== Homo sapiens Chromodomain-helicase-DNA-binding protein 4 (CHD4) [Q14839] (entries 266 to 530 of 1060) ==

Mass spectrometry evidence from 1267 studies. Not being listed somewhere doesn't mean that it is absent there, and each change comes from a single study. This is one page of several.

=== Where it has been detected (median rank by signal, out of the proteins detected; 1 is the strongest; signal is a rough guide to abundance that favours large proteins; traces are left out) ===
- ovarian tumor: rank 760 of 7300 (3 studies, 540 to 1600)
- VL-17A cells: rank 700 of 6100 (1 study)
- WM-266-4 cells: rank 440 of 2500 (1 study)
- Hs 578T cells: rank 670 of 5600 (2 studies, 330 to 1000)
- RT-112 cells: rank 460 of 2600 (1 study)
- THP-1 cells: rank 600 of 4400 (17 studies, middle half 520 to 960)
- HFFF-TERT fibroblasts (Homo sapiens with human cytomegalovirus): rank 690 of 5800 (1 study)
- UPMM2 cells: rank 490 of 3000 (1 study)
- MOLM-13 cells: rank 630 of 4800 (4 studies, 390 to 1500)
- UM-UC-3 cells: rank 580 of 4100 (2 studies, 570 to 600)
- HFF-1 cells (Homo sapiens with Human betaherpesvirus 5): rank 650 of 5100 (1 study)
- MIA PaCa-2 cells: rank 690 of 5600 (10 studies, middle half 380 to 980)
- T-REx-293 cells: rank 770 of 7100 (2 studies, 310 to 1200)
- CD4+ T cells: rank 660 of 5200 (4 studies, 380 to 980)
- MV4-11 cells: rank 730 of 6300 (6 studies, 300 to 1400)
- HD-MB03 cells: rank 610 of 4300 (2 studies, 580 to 640)
- enteroids: rank 740 of 6300 (1 study)
- A-498 cells: rank 680 of 5300 (2 studies, 510 to 840)
- MCF7 cells: rank 600 of 4200 (35 studies, middle half 300 to 870)
- intermediate monocytes: rank 600 of 4100 (1 study)
- Caco-2 cells: rank 650 of 4900 (6 studies, 380 to 750)
- glioblastoma stem cells: rank 510 of 2900 (2 studies, 300 to 720)
- memory T cells: rank 700 of 5500 (1 study)
- U-87 MG cells: rank 810 of 7400 (3 studies, 640 to 1100)
- prostate cancer cells: rank 790 of 7100 (3 studies, 360 to 900)
- MFM223 and MDA-MB-231 cells: rank 790 of 6900 (1 study)
- B cells: rank 660 of 4900 (2 studies, 180 to 1100)
- Calu-3 cells (Homo sapiens with Severe acute respiratory syndrome coronavirus 2): rank 820 of 7400 (4 studies, 180 to 1700)
- pancreatic duct-like organoids: rank 690 of 5200 (2 studies, 540 to 840)
- HEK293T cells (Homo sapiens with Human immunodeficiency virus 1): rank 270 of 800 (1 study)
- OV231 cells: rank 820 of 7200 (1 study)
- iPSC-derived neurons: rank 790 of 6800 (6 studies, 310 to 1500)
- Ishikawa cells: rank 710 of 5400 (2 studies, 170 to 1300)
- pleura: rank 730 of 5500 (1 study)
- HPNE cells: rank 690 of 4900 (1 study)
- HFE cells: rank 400 of 1700 (1 study)
- 22Rv1 cells: rank 720 of 5100 (8 studies, middle half 370 to 1400)
- glioma stem cells: rank 840 of 7000 (3 studies, 230 to 1100)
- HEK293 cells: rank 760 of 5700 (48 studies, middle half 380 to 960)
- cultured breast cell line: rank 850 of 6900 (1 study)
- hTERT RPE-1 cells: rank 860 of 7100 (3 studies, 660 to 1100)
- Caki-1 cells: rank 590 of 3400 (1 study)
- Ramos cells: rank 680 of 4500 (5 studies, 350 to 1200)
- HUVEC-CS cells: rank 790 of 5900 (1 study)
- SK-OV-3 cells: rank 680 of 4400 (4 studies, 520 to 1700)
- SW48 cells: rank 600 of 3400 (1 study)
- regulatory T cells: rank 580 of 3100 (1 study)
- organotypic epidermis: rank 850 of 6700 (1 study)
- A2780 cells: rank 890 of 7300 (3 studies, 460 to 1100)
- HEK293T cells (Homo sapiens with Human immunodeficiency virus 2): rank 300 of 820 (1 study)
- HEK293T cells (Homo sapiens with Severe acute respiratory syndrome coronavirus 2): rank 760 of 5200 (1 study)
- CD3+ T cells: rank 580 of 3100 (1 study)
- NCI-H838 cells: rank 590 of 3100 (1 study)
- A1847 cells: rank 690 of 4400 (1 study)
- VCaP cells: rank 830 of 6300 (2 studies, 300 to 1400)
- iPSC-derived midbrain progenitor cells: rank 860 of 6700 (1 study)
- Huh7 cells: rank 880 of 7000 (12 studies, middle half 640 to 1500)
- EA.hy926 cells: rank 940 of 7900 (2 studies, 790 to 1100)
- HepAD38 cells: rank 700 of 4400 (1 study)
- DKFZ-BT66 cells: rank 800 of 5700 (1 study)
- low-density neutrophils: rank 600 of 3200 (1 study)
- cerebral organoids: rank 830 of 6100 (6 studies, 310 to 1200)
- VM-Cub-1 cells: rank 520 of 2400 (1 study)
- fibroblasts: rank 810 of 5700 (6 studies, 320 to 3000)
- OMM2.5 cells: rank 620 of 3400 (1 study)
- A431/CCKBR cells: rank 640 of 3500 (1 study)
- BE(2)-C cells: rank 790 of 5400 (2 studies, 710 to 880)
- astrocytes (Homo sapiens with Severe acute respiratory syndrome coronavirus 2): rank 810 of 5600 (1 study)
- ARPE-19 cells: rank 880 of 6600 (2 studies, 240 to 1500)
- trophectoderm-like cells: rank 1000 of 8600 (1 study)
- neural progenitor cells: rank 690 of 4000 (6 studies, 360 to 820)
- BJ-5ta cells: rank 880 of 6400 (1 study)
- DAOY cells: rank 850 of 5900 (2 studies, 750 to 940)
- NCI-H1650 cells: rank 640 of 3300 (1 study)
- SUP-T1 cells: rank 570 of 2700 (2 studies, 260 to 880)
- LS174T cells: rank 760 of 4700 (2 studies, 640 to 890)
- MRC-5 cells: rank 660 of 3500 (3 studies, 560 to 1200)
- Panc 10.05 cells: rank 820 of 5500 (1 study)
- CuFi-5 cells: rank 680 of 3700 (1 study)
- conventional CD4+ T cells: rank 610 of 3000 (1 study)
- MDA-MB-231 cells: rank 760 of 4600 (36 studies, middle half 460 to 1100)
- SK-MEL-147 cells: rank 1000 of 8000 (1 study)
- DLD-1 cells: rank 730 of 4200 (8 studies, middle half 630 to 1100)
- Calu-3 cells: rank 970 of 7400 (2 studies, 260 to 1700)
- OE19 cells: rank 650 of 3200 (1 study)
- CD4+CCR6+ T cells: rank 800 of 5000 (1 study)
- pancreatic cancer cells: rank 900 of 6300 (3 studies, 190 to 1000)
- HEK293 Flp-In cells: rank 1000 of 8400 (1 study)
- NCI-H1975 cells: rank 840 of 5500 (2 studies, 560 to 1100)
- SiHa cells (Homo sapiens with Human papillomavirus type 16): rank 720 of 3900 (1 study)
- cortical plate: rank 580 of 2600 (1 study)
- ChiPS4 cells: rank 710 of 3900 (1 study)
- OE33 cells: rank 780 of 4600 (2 studies, 360 to 1200)
- stem cell-derived islets: rank 790 of 4700 (1 study)
- pancreatic stellate cells: rank 750 of 4200 (1 study)
- ovarian carcinoma: rank 780 of 4400 (1 study)
- LPS141 cells: rank 950 of 6600 (1 study)
- BLM cells: rank 1000 of 7700 (1 study)
- Flp-In 293 cells: rank 1000 of 7700 (1 study)
- SK-MEL-239 cells: rank 820 of 4700 (1 study)
- OVCAR-3 cells: rank 1000 of 7300 (3 studies, 640 to 1200)
- AsPC-1 cells: rank 760 of 4000 (3 studies, 600 to 1100)
- SK-N-SH cells: rank 700 of 3300 (1 study)
- iPSC-derived cardiomyocyte differentiation culture: rank 800 of 4400 (1 study)
- SW1463 cells: rank 1100 of 8600 (1 study)
- patient-derived glioblastoma cells: rank 780 of 4100 (1 study)
- kidney tubulointerstitium: rank 1000 of 6800 (1 study)
- OV81.2 cells: rank 1000 of 7200 (1 study)
- ACHN cells: rank 720 of 3400 (1 study)
- Caki-2 cells: rank 710 of 3300 (1 study)
- induced neurons: rank 950 of 5900 (5 studies, 500 to 1500)
- cardiac microtissue: rank 720 of 3300 (1 study)
- valve interstitial cells: rank 1100 of 7600 (1 study)
- MKN cells: rank 590 of 2200 (1 study)
- AMO-1 cells: rank 790 of 3900 (2 studies, 490 to 1100)
- THP-1 macrophages: rank 910 of 5200 (8 studies, middle half 690 to 1500)
- colon organoids: rank 920 of 5400 (2 studies, 580 to 1300)
- OCI cells: rank 680 of 2900 (1 study)
- MEG-01 cells: rank 1100 of 7300 (2 studies, 700 to 1500)
- spleen: rank 720 of 3200 (1 study)
- cancer-associated fibroblasts: rank 1000 of 6700 (2 studies, 1000 to 1100)
- pericytes: rank 1000 of 6500 (1 study)
- breast cell lines: rank 620 of 2300 (1 study)
- NBL-S cells: rank 800 of 3900 (1 study)
- U251 cells: rank 1000 of 6600 (2 studies, 780 to 1300)
- lymphoma cell lines: rank 1200 of 9100 (1 study)
- NUGC cells: rank 610 of 2200 (1 study)
- iPSC-derived dopaminergic neurons: rank 1200 of 8800 (1 study)
- iPSC-derived cardiomyocytes: rank 880 of 4600 (8 studies, middle half 570 to 1200)
- iPSC-derived microglia: rank 1100 of 6700 (2 studies, 410 to 1700)
- T47D cells: rank 850 of 4300 (8 studies, middle half 570 to 1500)
- CD8+ CAR-T cells: rank 1000 of 6400 (1 study)
- SK-N-SH cells (Homo sapiens with Japanese encephalitis virus): rank 740 of 3200 (1 study)
- A549 cells: rank 1000 of 6200 (29 studies, middle half 580 to 1400)
- mesenchymal stem cells: rank 1000 of 6300 (3 studies, 420 to 2200)
- SK-BR-3 cells: rank 980 of 5600 (3 studies, 380 to 1100)
- double-positive cells: rank 1000 of 5800 (1 study)
- hepatic progenitor cells: rank 770 of 3400 (1 study)
- HPAF-II cells: rank 820 of 3800 (2 studies, 680 to 960)
- breast tumor: rank 910 of 4600 (5 studies, 740 to 1300)
- MNT-1 cells: rank 1000 of 5800 (2 studies, 440 to 1600)
- DU145 cells: rank 1100 of 6200 (2 studies, 1000 to 1100)
- A549 cells (Homo sapiens with Severe acute respiratory syndrome coronavirus 2): rank 860 of 4100 (4 studies, 490 to 1400)
- BT-20 cells: rank 1000 of 6000 (2 studies, 170 to 1900)
- pericytes (Homo sapiens with Severe acute respiratory syndrome coronavirus 2): rank 1100 of 6500 (1 study)
- HMy2.C1R cells: rank 1200 of 7700 (1 study)
- OVCAR-8 cells: rank 1000 of 6000 (3 studies, 180 to 1100)
- epidermis: rank 690 of 2600 (1 study)
- HPAC cells: rank 880 of 4300 (2 studies, 650 to 1100)
- neurons: rank 1000 of 5800 (1 study)
- intestinal epithelial cell monolayers: rank 1000 of 5500 (1 study)
- bone marrow mesenchymal stem cells: rank 1000 of 5500 (2 studies, 520 to 1500)
- PC-3 and PC-3M cells: rank 700 of 2600 (1 study)
- pericytes (Homo sapiens with Human immunodeficiency virus 1 with Severe acute respiratory syndrome coronavirus 2): rank 1100 of 6500 (1 study)
- dermal lymphatic endothelial cells: rank 940 of 4600 (1 study)
- NCI-H23 cells: rank 1000 of 5400 (2 studies, 680 to 1300)
- colon cancer cells: rank 1100 of 6100 (1 study)
- trophoblast stem cells: rank 1000 of 5200 (2 studies, 460 to 1500)
- luminal progenitor cells: rank 1100 of 5800 (1 study)
- SK-N-SH cells (Homo sapiens with West Nile virus): rank 780 of 3200 (1 study)
- MM.1S cells: rank 1000 of 5400 (7 studies, 83 to 1300)
- HSC-6 cells: rank 790 of 3200 (1 study)
- A431 cells: rank 1200 of 7900 (3 studies, 930 to 2100)
- placenta barrier model: rank 1200 of 7000 (1 study)
- C1R cells: rank 670 of 2200 (1 study)
- midbrain organoids: rank 930 of 4400 (2 studies, 690 to 1200)
- K562 cells: rank 1100 of 5900 (23 studies, middle half 590 to 1400)
- skin-derived mast cells: rank 910 of 4100 (1 study)
- telencephalic organoids: rank 1100 of 5900 (1 study)
- SK-N-BE(2)-C cells: rank 980 of 4700 (1 study)
- honeycomb cyst airway: rank 850 of 3500 (1 study)
- HaCaT cells: rank 900 of 3900 (7 studies, 430 to 1100)
- IMR-32 cells: rank 810 of 3200 (1 study)
- NLF cells: rank 860 of 3600 (1 study)
- synovial membrane: rank 1200 of 7000 (1 study)
- PC-3 cells: rank 1100 of 5800 (10 studies, middle half 730 to 1500)
- HK-2 cells: rank 990 of 4600 (2 studies, 250 to 1700)
- bone marrow: rank 900 of 3800 (2 studies, 770 to 1000)
- Huh7 xenograft tumor (Homo sapiens with Mus musculus): rank 980 of 4400 (1 study)
- SU-DIPGXIII cells: rank 760 of 2600 (1 study)
- Capan-2 cells: rank 910 of 3700 (2 studies, 880 to 930)
- Huh1 cells: rank 1200 of 5900 (2 studies, 230 to 2100)
- melanoma: rank 1300 of 7300 (3 studies, 1000 to 1900)
- foreskin fibroblasts: rank 1100 of 5100 (2 studies, 480 to 1700)
- AC16 cells: rank 1200 of 6500 (2 studies, 1100 to 1400)
- stem cell-derived cardiomyocyte aggregates: rank 950 of 4000 (1 study)
- RPE1 cells: rank 940 of 3800 (4 studies, 700 to 1600)
- HMC3 cells: rank 1400 of 8200 (1 study)
- MO3.13 cells: rank 660 of 1800 (4 studies, 380 to 1100)
- endothelial colony forming cells: rank 1400 of 8300 (1 study)
- KM12C cells: rank 1300 of 6800 (1 study)
- HFFF2 cells: rank 1300 of 6700 (1 study)
- ECRF24 cells: rank 900 of 3300 (1 study)
- proximal tubular epithelial cells: rank 1300 of 6400 (1 study)
- kidney organoids: rank 990 of 3800 (2 studies, 880 to 1100)
- H460 cells: rank 1100 of 4800 (2 studies, 810 to 1400)
- KM12SM cells: rank 1300 of 6700 (1 study)
- T cells: rank 1100 of 4200 (6 studies, 410 to 1600)
- 143B cells: rank 1100 of 4500 (1 study)
- nasal mucosa: rank 1000 of 4000 (1 study)
- hCMEC/D3 cells: rank 1200 of 5500 (2 studies, 1100 to 1300)
- glioblastoma cells: rank 1200 of 5000 (6 studies, 220 to 2100)
- HepG2 cells: rank 1300 of 6200 (19 studies, middle half 930 to 1700)
- HPDE cells: rank 840 of 2500 (1 study)
- differentiated SH-SY5Y cells: rank 610 of 1300 (1 study)
- lung tumor: rank 1100 of 4700 (5 studies, 320 to 3600)
- HT-1080 cells: rank 1100 of 4600 (4 studies, 320 to 2500)
- H1792 cells: rank 900 of 2900 (1 study)
- SK-MEL-2 cells: rank 1400 of 6600 (1 study)
- 1411H cells: rank 770 of 2100 (1 study)
- hepatic stellate cells: rank 1400 of 6400 (1 study)
- IGROV1 cells: rank 1200 of 5200 (1 study)
- SCaBER cells: rank 1200 of 5400 (1 study)
- oral squamous cell carcinoma: rank 1100 of 4600 (1 study)
- articular chondrocytes: rank 1400 of 7200 (1 study)
- OVSAHO cells: rank 1200 of 5000 (1 study)
- brain organoids (Homo sapiens with Oropouche virus): rank 1200 of 5200 (1 study)
- brain endothelial cells: rank 1600 of 8500 (1 study)
- carotid atherosclerotic plaque: rank 1100 of 4400 (1 study)
- AML cells: rank 1300 of 5800 (4 studies, 160 to 2900)
- NIH:OVCAR-3 cells: rank 1200 of 4900 (1 study)
- AGS cells: rank 1300 of 5300 (3 studies, 800 to 1300)
- lung adenocarcinoma cells: rank 1500 of 7100 (2 studies, 310 to 2600)
- HEL cells: rank 1300 of 5500 (1 study)
- BeWo b30 cells: rank 1100 of 4000 (1 study)
- frontal lobe: rank 960 of 3000 (1 study)
- HUVEC: rank 1400 of 6500 (5 studies, 660 to 1800)
- mammary xenograft tumor (Homo sapiens with Mus musculus): rank 1600 of 8100 (1 study)
- chronic lymphocytic leukemia cells: rank 1100 of 4000 (2 studies, 1000 to 1200)
- H1688 cells: rank 820 of 2200 (1 study)
- MCF10A cells: rank 1200 of 4500 (10 studies, middle half 820 to 1300)
- epidermal keratinocytes: rank 1000 of 3400 (2 studies, 470 to 1600)
- A549-ACE2 cells (Homo sapiens with Severe acute respiratory syndrome-related coronavirus): rank 1400 of 5700 (1 study)
- CD8+ T cells: rank 950 of 2800 (2 studies, 780 to 1100)
- hematopoietic stem cells: rank 1100 of 3500 (1 study)
- H4 neuroglioma cells: rank 1100 of 3500 (1 study)
- kidney endothelial cells: rank 1700 of 8500 (1 study)
- patient-derived tumoroids: rank 1500 of 6600 (1 study)
- RMG-1 cells: rank 930 of 2500 (1 study)
- bone marrow leukemic blasts: rank 860 of 2200 (1 study)
- meibomian gland carcinoma cells: rank 1100 of 3800 (1 study)
- cardiac organoids: rank 1300 of 5200 (2 studies, 1100 to 1600)
- lung: rank 1300 of 4700 (7 studies, 700 to 3000)
- iPSC-derived macrophages: rank 1400 of 5300 (3 studies, 780 to 1700)
- CD4+ CAR-T cells: rank 1300 of 5100 (1 study)
- CHLA-266 cells: rank 990 of 2700 (1 study)
- liver metastasis: rank 1600 of 7000 (1 study)
- bone marrow stromal stem cells: rank 1200 of 3700 (1 study)
- small airway: rank 970 of 2600 (1 study)
- mobilized peripheral blood CD34+ cells: rank 1700 of 8300 (1 study)
- lung endothelial cells: rank 1800 of 8500 (1 study)
- prostate cancer organoids: rank 1600 of 7100 (1 study)
- SCC-25 cells: rank 1100 of 3300 (1 study)
- thyroid gland: rank 1200 of 4100 (2 studies, 1200 to 1300)
- LN-229 cells: rank 630 of 1100 (1 study)
- LN-18 cells: rank 920 of 2300 (1 study)
- BEAS-2B cells: rank 1400 of 5100 (2 studies, 1100 to 1700)
- iPSC-derived endothelial cells: rank 1600 of 6700 (1 study)
- ES-2 cells: rank 1400 of 4800 (1 study)
- UMRC-2 cells: rank 960 of 2400 (1 study)
- H441 cells: rank 1700 of 7600 (3 studies, 880 to 2000)
- skin mast cells: rank 1100 of 2900 (1 study)
- H292 cells: rank 810 of 1700 (1 study)
- trophectoderm stem cells: rank 1100 of 3000 (1 study)
- kidney tubules: rank 1400 of 5000 (1 study)